Aedes aegypti 5565549 (RNA helicase)

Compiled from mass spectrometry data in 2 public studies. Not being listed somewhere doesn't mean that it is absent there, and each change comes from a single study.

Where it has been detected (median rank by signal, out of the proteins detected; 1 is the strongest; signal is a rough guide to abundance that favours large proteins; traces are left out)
* Aag-2 cells (Aedes aegypti with Chikungunya virus) | #160 of 1300 (1 study)
* Aag-2 cells | #180 of 1400 (1 study)
* testis (Aedes aegypti with Wolbachia pipientis) | #650 of 2400 (1 study)

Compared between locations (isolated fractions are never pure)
* early embryo vs testis, in Aedes aegypti: quantified only in testis (n=3)